Title: ATG8 (Autophagy-related protein 8) in Saccharomyces cerevisiae

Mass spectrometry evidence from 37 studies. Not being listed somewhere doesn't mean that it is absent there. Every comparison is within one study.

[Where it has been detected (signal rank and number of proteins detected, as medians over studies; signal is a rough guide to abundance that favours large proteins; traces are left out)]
- meiotic cells: rank 700 of 2600 (1 study)
- cultured cells: rank 1900 of 3600 (32 studies, middle half 1300 to 2200)

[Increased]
- Saccharomyces cerevisiae cells grown in synthetic complete glucose medium; ups1Δ vs wild type: 2× (n=4)
- diploid SK1 budding yeast cells; 5 h vs 0 h in sporulation medium: 2× (n=3)
- diploid SK1 budding yeast cells; 10 h vs 0 h in sporulation medium: 3.4× (n=3)
- Saccharomyces cerevisiae BY4741 cells; 2 h glycerol at 37°C vs glucose, wild type: 6.2× (n=4)
- Saccharomyces cerevisiae W303-derived yeast cells; atg13 deletion vs wild type, both under phosphate starvation: 1.7× (n=3)
- Saccharomyces cerevisiae W303-derived yeast cells; atg13 deletion vs wild type, both under nitrogen starvation: 2.6× (n=3)
- Saccharomyces cerevisiae W303-derived yeast cells; atg13 pho81 double deletion vs wild type, both under nitrogen starvation: 2.6× (n=3)
- whole-cell homogenate of Saccharomyces cerevisiae (strain SSY122) cells grown in SCD medium; 2 ug/ml tunicamycin (3 h) vs untreated: quantified only in tunicamycin (n=3)
- whole-cell lysates of W303 yeast expressing V5-Pdr3; PSD1 overexpression import stress vs no stress: 1.6× (n=3)
- haploid Saccharomyces cerevisiae cells grown in SCD medium; glucose starvation in SC medium for 20 h vs exponential growth in glucose medium: 3.3× (n=4)
- haploid Saccharomyces cerevisiae cells grown in SCD medium; prior heat shock vs no heat shock, 1 h glucose starvation: 2.2× (n=4)
- haploid Saccharomyces cerevisiae cells grown in SCD medium; prior heat shock vs no heat shock, 1 h glucose starvation with antimycin A: 1.9× (n=4)
- haploid Saccharomyces cerevisiae cells grown in SCD medium; prior heat shock vs no heat shock, 20 h glucose starvation with antimycin A: 2.5× (n=4)

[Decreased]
- diploid wine yeast Saccharomyces cerevisiae cultures grown in the glycerol evolution medium (glycerol, phenylalanine, threonine); glycerol-evolved clones vs parental strain, grown in the glycerol evolution medium: 2.6× (n=3)
- haploid Saccharomyces cerevisiae cells grown in SCD medium; antimycin A vs no antimycin A, 20 h glucose starvation: 3.7× (n=4)

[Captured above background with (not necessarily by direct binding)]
- anti-GFP pull-downs from rapamycin-treated Saccharomyces cerevisiae cells; eGFP-Atg8 pull-down (wild-type Ede1) vs untagged control: 1500× (n=4)
- anti-GFP pull-downs from rapamycin-treated Saccharomyces cerevisiae cells; eGFP-Atg8 pull-down (Ede1 AIM mutant) vs untagged control: 1000× (n=4)
- anti-GFP pull-downs from rapamycin-treated Saccharomyces cerevisiae cells; eGFP-Atg8 pull-down vs untagged control: 23000× (n=4)
- anti-GFP pull-downs from phosphate-starved (8 h) Saccharomyces cerevisiae cells; Atg1-3GFP pull-down vs GFP alone: quantified only in Atg1-GFP (n=4)
- anti-GFP pull-downs from phosphate-starved (8 h) Saccharomyces cerevisiae cells; Atg1-3GFP pull-down in atg11 deletion cells vs GFP alone: quantified only in Atg1-GFP in atg11 deletion (n=4)

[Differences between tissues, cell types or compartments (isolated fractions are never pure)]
- Saccharomyces cerevisiae cells expressing Elo3 bait grown in SCD complete medium; Elo3-isolated ER membranes vs whole cell lysate: 3.4× higher (n=3)
- Saccharomyces cerevisiae cells expressing Rtn1 bait grown in SCD complete medium; Rtn1-isolated ER membranes vs whole cell lysate: 3.5× higher (n=3)